Polar metabolites in human MCF7 breast cancer cells, negative-ion LC-MS

MCF7 is a chemosensitive human breast adenocarcinoma line. The cells were cultured in RPMI with fetal calf serum, harvested as equal cell numbers, and extracted in cold methanol, acetonitrile and water. Negative-ion UHPLC-Orbitrap mass spectrometry captures organic acids, nucleotides, sugar phosphates and similar anionic metabolites. These cells were the control arm of an MCJ knockdown experiment.

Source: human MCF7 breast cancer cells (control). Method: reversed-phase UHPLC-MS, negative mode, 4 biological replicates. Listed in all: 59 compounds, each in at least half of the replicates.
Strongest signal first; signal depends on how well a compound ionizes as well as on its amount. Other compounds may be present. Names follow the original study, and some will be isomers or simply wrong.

1. Lactic acid
2. AMP
3. 5-Oxoproline
4. UDP-N-acetylglucosamine
5. Malic acid
6. UMP
7. Glycerophosphoethanolamine
8. Citric acid
9. Succinic acid
10. Pyrophosphate
11. Hypoxanthine
12. ADP
13. GMP
14. 5,6-Dihydrothymine
15. Phosphoethanolamine
16. trans-4-Hydroxyproline
17. Cytidine
18. UDP-glucose
19. Cholesterol sulfate
20. Fumaric acid
21. UDP
22. Inosine
23. Ribose 1-phosphate
24. Pantothenol
25. ATP
26. Dimethylglycine
27. 5,6-Dihydrouracil
28. Argininosuccinic acid
29. 5'-Phosphoribosyl-N-formylglycinamide
30. gamma-Glutamylalanine
31. Fructose 1,6-bisphosphate
32. Pyruvic acid
33. Glycerol 3-phosphate
34. N-Methylethanolamine phosphate
35. 2-Phosphoglyceric acid or 3-Phosphoglyceric acid
36. GDP
37. Ascorbic acid
38. dTMP
39. Quinolinic acid
40. Glucose
41. Thymine
42. cAMP
43. Dehydroascorbic acid
44. 6-Phosphogluconic acid
45. 5-Hydroxyindoleacetic acid
46. Guanosine
47. 2-Hydroxyglutaric acid or Citramalic acid
48. Caproic acid
49. N-Acetylornithine
50. Xanthine
51. Allantoin
52. S-Glutathionylcysteine
53. CDP-choline
54. GTP
55. Pyridoxal
56. 2-Oxoglutaric acid
57. CMP-N-acetylneuraminic acid
58. Methionine sulfoxide
59. Valeric acid

AMP reads far higher than ATP, which can partly reflect breakdown of ATP during harvesting and extraction rather than the energy state of living cells.